**IREB2, Iron-responsive element-binding protein 2, Homo sapiens [P48200] (entries 1 to 214 of 428)**

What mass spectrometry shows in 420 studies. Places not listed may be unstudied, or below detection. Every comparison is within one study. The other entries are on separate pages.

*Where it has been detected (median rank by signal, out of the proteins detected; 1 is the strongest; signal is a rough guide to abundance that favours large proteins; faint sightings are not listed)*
imBMEP-A cells: #460 of 3500 (1 study)
hematopoietic stem cells: #490 of 3500 (1 study)
hESC-derived organoids: #1100 of 7200 (1 study)
THP-1 macrophages (Homo sapiens with Vaccinia virus): #1200 of 7200 (1 study)
A549-hACE2 cells (Homo sapiens with Severe acute respiratory syndrome coronavirus 2): #1200 of 6700 (1 study)
JJN-3 cells: #1400 of 8400 (1 study)
A549-hACE2 cells: #1300 of 6700 (1 study)
RC-K8 cells: #1500 of 7800 (1 study)
SKM-1 cells: #1300 of 6000 (1 study)
blastocyst: #1300 of 5800 (1 study)
OV81.2 cells: #1500 of 7200 (1 study)
UT-7 cells: #1500 of 5900 (1 study)
NCI-H929 cells: #1900 of 8500 (1 study)
2-cell embryo: #1600 of 6100 (1 study)
K029A cells: #1600 of 6600 (1 study)
Huh7 cells (Homo sapiens with SARS coronavirus): #1600 of 6500 (1 study)
Huh1 cells: #1600 of 5900 (2 studies, 1100 to 2200)
melanoma: #1800 of 7400 (2 studies, 1200 to 2500)
germinal vesicle oocytes: #1700 of 6000 (1 study)
A549 cells (Homo sapiens with Simian adenovirus Y25 with Severe acute respiratory syndrome coronavirus 2): #1700 of 6400 (1 study)
ME-1 cells: #1700 of 5800 (1 study)
PL-21 cells: #1700 of 5700 (1 study)
HEL92.1.7 cells: #1700 of 5800 (1 study)
OCI-Ly1 cells: #2100 of 7900 (1 study)
Huh7 cells (Homo sapiens with MERS coronavirus): #2000 of 6900 (1 study)
intestinal epithelial cell monolayers: #1800 of 5500 (1 study)
cervical squamous cell carcinoma cells: #2000 of 6300 (1 study)
BT-549 cells: #2100 of 7000 (3 studies, 1500 to 2500)
LM2 cells: #2200 of 7400 (1 study)
bone marrow mesenchymal stem cells: #1600 of 4000 (1 study)
OCI-AML2 cells: #2000 of 6100 (1 study)
Ishikawa cells: #1900 of 5400 (2 studies, 1700 to 2100)
A549-ACE2 cells (Homo sapiens with Severe acute respiratory syndrome-related coronavirus): #2000 of 5700 (1 study)
SIG-M5 cells: #2000 of 5800 (1 study)
A549-ACE2 cells: #2100 of 6000 (2 studies, 2000 to 2200)
HFFF-TERT fibroblasts (Homo sapiens with human cytomegalovirus): #2000 of 5800 (1 study)
Kasumi-1 cells: #1900 of 5200 (2 studies, 1600 to 2300)
KG-1 cells: #2100 of 6000 (1 study)
T47D cells: #2100 of 5900 (3 studies, 1900 to 3300)
MelJuSo cells: #2200 of 6700 (1 study)
A549-ACE2 cells (Homo sapiens with Severe acute respiratory syndrome coronavirus 2): #2100 of 6000 (2 studies, 2100 to 2200)
SD-1 cells: #2100 of 5700 (1 study)
MM.1S cells: #2100 of 5900 (5 studies, 1000 to 4000)
SET-2 cells: #2100 of 5900 (1 study)
PEO1 cells: #2200 of 6300 (1 study)
SCaBER cells: #2000 of 5400 (1 study)
H9 embryonic stem cells: #1900 of 4600 (1 study)
RS4;11 cells: #2200 of 5800 (1 study)
H1792 cells: #1600 of 2900 (1 study)
AsPC-1 cells: #2100 of 5300 (2 studies, 2100 to 2200)
articular chondrocytes: #2500 of 7200 (1 study)
HL-60 cells: #2200 of 5500 (4 studies, 1900 to 3800)
LM3 cells: #2200 of 5300 (1 study)
U937 cells: #2200 of 5400 (4 studies, 410 to 3200)
mammary epithelial and breast cancer cell lines: #2000 of 4300 (1 study)
MCF7 and T47D cells: #2600 of 7400 (1 study)
143B cells: #2000 of 4500 (1 study)
HCCLM3 cells: #2300 of 5800 (1 study)
HLE-B3 cells: #2100 of 4600 (1 study)
PLB-985 cells: #2300 of 5900 (1 study)
embryoid bodies: #2600 of 7200 (1 study)
foreskin fibroblasts: #2600 of 7200 (1 study)
NB4 cells: #2200 of 4900 (2 studies, 1700 to 2600)
ML-2 cells: #2300 of 5800 (1 study)
COR-L24 cells: #2800 of 8500 (1 study)
A673 cells: #2500 of 6300 (1 study)
colon: #2000 of 4400 (3 studies, 1100 to 2400)
lymphoma cell lines: #3000 of 9100 (1 study)
blood platelets: #2000 of 4100 (1 study)
SK-MEL-28 cells: #3200 of 11000 (1 study)
EOL-1 cells: #2400 of 5900 (1 study)
blood outgrowth endothelial cells: #2900 of 8300 (1 study)
coronary artery smooth muscle cells: #2000 of 4000 (1 study)
Mono-Mac-6 cells: #2400 of 6000 (1 study)
OECM-1 cells: #2600 of 6700 (1 study)
OCI-AML3 cells: #2500 of 6000 (1 study)
MDA-MB-468 cells: #2600 of 6700 (3 studies, 2600 to 2700)
RMG-1 cells: #1600 of 2500 (1 study)
OV231 cells: #2800 of 7200 (1 study)
MM6 cells: #2500 of 5900 (1 study)
HT-29 cells: #2800 of 7500 (5 studies, 1900 to 4400)
MOLT-4 cells: #2300 of 5000 (1 study)
MV4-11 cells: #2800 of 7000 (4 studies, 1300 to 3800)
LS174T cells: #2600 of 6000 (1 study)
Hep3B2.1-7 cells: #2700 of 6600 (1 study)
A549 cells (Homo sapiens with Influenza A virus): #3100 of 8600 (3 studies, 2400 to 3900)
A375 cells: #3000 of 8000 (5 studies, 920 to 4700)
Huh7 cells: #2900 of 7600 (7 studies, 380 to 4900)
dermal lymphatic endothelial cells: #2300 of 4600 (1 study)
urothelial cells (Homo sapiens with BK polyomavirus): #2900 of 7500 (1 study)
Jurkat cells: #2800 of 6800 (11 studies, middle half 2200 to 3500)
fibroblasts (Homo sapiens with human cytomegalovirus): #2700 of 6600 (1 study)
monocyte-derived macrophages: #2600 of 5700 (4 studies, 960 to 3900)
OCI-AML5 cells: #2600 of 5900 (1 study)
WM239A cells: #2900 of 7200 (1 study)
liver endothelial cells: #3100 of 8400 (1 study)
aortic endothelial cells: #3200 of 8600 (1 study)
pleura: #2600 of 5500 (1 study)
SNU-C5 cells (Homo sapiens with Escherichia coli): #3300 of 9100 (1 study)
MOLM-13 cells: #2700 of 5800 (3 studies, 1600 to 3300)
P12-ICHIKAWA cells: #2000 of 3300 (1 study)
LNCaP cells: #2800 of 6300 (5 studies, 2600 to 4400)
Calu-3 cells (Homo sapiens with Severe acute respiratory syndrome coronavirus 2): #3000 of 7400 (4 studies, 1200 to 4800)
cardiac endothelial cells: #3200 of 8400 (1 study)
HFFF-TERT fibroblasts (Homo sapiens with Human betaherpesvirus 5): #2900 of 7000 (2 studies, 2200 to 3700)
urothelial cells: #3000 of 7500 (1 study)
peripheral blood mononuclear cells: #2900 of 6600 (1 study)
SEM cells: #3200 of 8100 (1 study)
U251 cells: #2900 of 6600 (2 studies, 2600 to 3100)
TIG-3 cells: #2900 of 6700 (1 study)
A549 cells: #2900 of 6500 (21 studies, middle half 2300 to 3400)
THP-1 cells: #2800 of 6100 (8 studies, middle half 2500 to 3200)
MEG-01 cells: #3100 of 7300 (2 studies, 1700 to 4400)
CD8+ T cells: #1900 of 2900 (1 study)
Ramos cells: #2400 of 4500 (3 studies, 2400 to 2600)
DU145 cells: #2800 of 6000 (1 study)
MCF-7 cells: #3000 of 6700 (12 studies, middle half 2500 to 4000)
Hs 578T cells: #2700 of 5500 (1 study)
HaCaT cells: #3300 of 8400 (3 studies, 3200 to 5900)
SNU-C5 cells: #3300 of 8000 (1 study)
Calu-3 cells: #3200 of 7400 (2 studies, 2100 to 4300)
KBM-7 cells: #3200 of 7500 (1 study)
HFF-1 cells: #2300 of 4000 (1 study)
KG-1a cells: #2900 of 6000 (1 study)
HPB-ALL cells: #2100 of 3200 (1 study)
Huh7 cells (Homo sapiens with Severe acute respiratory syndrome coronavirus 2): #3200 of 7600 (1 study)
renal proximal tubular epithelial cells: #3200 of 7500 (1 study)
CCRF-CEM cells: #2300 of 3600 (1 study)
CaOV3 cells: #2700 of 5000 (1 study)
PC-3 cells: #3300 of 7500 (4 studies, 2200 to 4100)
K562 cells: #3100 of 6900 (16 studies, middle half 2400 to 3600)
U2OS cells: #3300 of 7400 (9 studies, middle half 2800 to 3700)
HEL cells: #2800 of 5500 (1 study)
kidney tubular epithelial cells: #3600 of 9200 (1 study)
renal proximal tubular epithelial cells (Homo sapiens with BK polyomavirus): #3300 of 7500 (1 study)
HPAC cells: #3000 of 6100 (1 study)
HCT116 cells: #3100 of 6700 (14 studies, middle half 2900 to 3300)
293T cells (Homo sapiens with Severe acute respiratory syndrome coronavirus 2): #3300 of 7600 (1 study)
OVCAR-3 cells: #3600 of 8700 (2 studies, 3100 to 4000)
T2 cells: #2600 of 4700 (1 study)
MAST109 cells: #3600 of 8700 (1 study)
BT-474 cells: #3000 of 6100 (3 studies, 1600 to 4400)
LOUCY cells: #2400 of 3600 (1 study)
NALM-6 cells: #3500 of 8100 (1 study)
HEK293T cells: #3400 of 7400 (11 studies, middle half 2800 to 4900)
HMy2.C1R cells: #3500 of 7700 (1 study)
AMO-1 cells: #2500 of 3900 (2 studies, 1700 to 3300)
OPM-2 cells: #3600 of 8100 (1 study)
HFFF2 cells (Homo sapiens with Human betaherpesvirus 5): #3300 of 6800 (1 study)
KM12 cells: #2900 of 5500 (2 studies, 1400 to 4500)
293T cells: #3400 of 7600 (1 study)
T-ALL cells: #3400 of 7500 (1 study)
bone marrow stromal stem cells: #2400 of 3700 (1 study)
NLF cells: #2400 of 3600 (1 study)
THP-1 macrophages: #3000 of 5500 (5 studies, 940 to 3400)
cancer cell lines: #3400 of 7300 (1 study)
transplanted colon organoids: #3300 of 6700 (1 study)
Caco-2 cells (Homo sapiens with Severe acute respiratory syndrome coronavirus 2): #2900 of 5200 (3 studies, 2400 to 3500)
endothelial colony forming cells: #3700 of 8300 (1 study)
HUVEC: #3800 of 8500 (3 studies, 3600 to 5100)
glioblastoma cells: #3800 of 8700 (2 studies, 3200 to 4500)
MDA-MB-231 cells: #3100 of 5700 (7 studies, 400 to 6200)
GSC456 glioblastoma stem cells: #3500 of 7000 (1 study)
Caco-2 cells: #3400 of 6800 (3 studies, 1700 to 3600)
HaCaT cells (Homo sapiens with Human alphaherpesvirus 1): #3200 of 5800 (1 study)
liver: #3300 of 6100 (5 studies, 870 to 4400)
AML cells: #3400 of 6300 (2 studies, 3300 to 3400)
1321N1 cells: #4400 of 11000 (1 study)
DLD-1 cells: #3800 of 7800 (4 studies, 2800 to 4800)
Ewing sarcoma cells: #3600 of 7300 (1 study)
lung endothelial cells: #3900 of 8500 (1 study)
Burkitt lymphoma tumor: #3000 of 4900 (1 study)
medulloblastoma: #3800 of 7700 (2 studies, 2600 to 5000)
JeKo-1 cells: #3200 of 5500 (1 study)
LP-1 cells: #3900 of 8100 (1 study)
IMR-90 cells: #3800 of 7500 (1 study)
SW480 cells: #3800 of 7400 (4 studies, 3200 to 5200)
HEK293 cells: #3800 of 7600 (12 studies, middle half 2900 to 4400)
SUM159PT cells: #3200 of 5300 (1 study)
CD34+ hematopoietic stem/progenitor cells: #3700 of 7000 (1 study)
kidney endothelial cells: #4000 of 8500 (1 study)
SKOV3-IP1 cells: #3500 of 6300 (1 study)
lung: #4400 of 9800 (2 studies, 4100 to 4600)
colon cancer cells: #3500 of 6100 (1 study)
LS180 cells: #4600 of 11000 (1 study)
tumor pericytes: #3300 of 5600 (1 study)
gastric cancer cell lines: #3800 of 7500 (1 study)
tumor: #3500 of 6200 (1 study)
MRC-5 cells (Homo sapiens with Simian adenovirus Y25 with Severe acute respiratory syndrome coronavirus 2): #3500 of 5900 (1 study)
enteroids: #3600 of 6300 (1 study)
NCI-H1568 cells: #3800 of 7200 (1 study)
induced pluripotent stem cells: #4000 of 7800 (8 studies, middle half 3800 to 4300)
NT2-D1 cells: #3200 of 5000 (1 study)
liver spheroids: #3500 of 5900 (1 study)
MRC-5 cells: #3500 of 5900 (1 study)
prostate cancer organoids: #3900 of 7100 (1 study)
skin fibroblasts: #4000 of 7300 (2 studies, 2500 to 5400)
retinal pigment epithelium: #3900 of 7100 (1 study)
HepG2 cells: #4100 of 7800 (12 studies, middle half 3700 to 4500)
organotypic epidermis: #3800 of 6700 (1 study)
microglia: #4000 of 7200 (1 study)
brain endothelial cells: #4300 of 8500 (1 study)
SK-N-BE(2) cells: #3900 of 6800 (2 studies, 3500 to 4200)
HAP1 cells: #4000 of 7100 (8 studies, middle half 3000 to 4200)
primary hepatocytes: #3500 of 5400 (2 studies, 3200 to 3700)
GAMG cells: #3800 of 6600 (1 study)
mesangial cells: #3900 of 6800 (1 study)
LS1034 cells: #4200 of 7900 (1 study)
colorectal tumor: #3800 of 6300 (2 studies, 1800 to 5800)
KM12C cells: #3900 of 6800 (1 study)
prostate cancer cells: #4400 of 8400 (2 studies, 4100 to 4600)
MIA PaCa-2 cells: #3900 of 6500 (4 studies, 3300 to 5100)
RKO cells: #4000 of 7000 (5 studies, 1800 to 4800)
ovarian clear cell carcinoma cells: #3800 of 6100 (1 study)